== Myosin light chain 12B (MYL12B), Equus caballus ==

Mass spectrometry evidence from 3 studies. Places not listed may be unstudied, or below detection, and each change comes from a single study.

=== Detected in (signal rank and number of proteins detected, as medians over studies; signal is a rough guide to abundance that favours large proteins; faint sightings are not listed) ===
• common digital extensor tendon: no. 150 of 3800 (1 study)
• superficial digital flexor tendon: no. 180 of 4600 (1 study)
• deep digital flexor tendon: no. 180 of 3900 (1 study)
• endometrium: no. 480 of 2000 (1 study)
• articular cartilage: no. 600 of 3000 (1 study)